## COPS3 COP9 signalosome complex subunit 3 in Gallus gallus

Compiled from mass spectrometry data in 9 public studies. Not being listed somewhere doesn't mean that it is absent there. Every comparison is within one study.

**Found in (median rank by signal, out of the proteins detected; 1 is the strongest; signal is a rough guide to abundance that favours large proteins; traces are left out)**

DT40 cells [#970 of 5100 (2 studies, 860 to 1100)]
DF-1 cells [#840 of 2800 (1 study)]
breast muscle [#590 of 1300 (1 study)]
midbrain [#1500 of 5800 (1 study)]
DF-1 cells (Gallus gallus with Infectious bursal disease virus) [#1100 of 2900 (1 study)]
brain [#1700 of 6300 (1 study)]
liver [#1900 of 5300 (1 study)]
bursa of Fabricius (Gallus gallus with Reticuloendotheliosis virus) [#3300 of 5600 (1 study)]

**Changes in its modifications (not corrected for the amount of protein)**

S423 phosphorylation (Q5ZJF1): chicken embryos (blastoderm) | 4 h incubation at 37.8 °C vs diapause | 1.3× lower (n=3)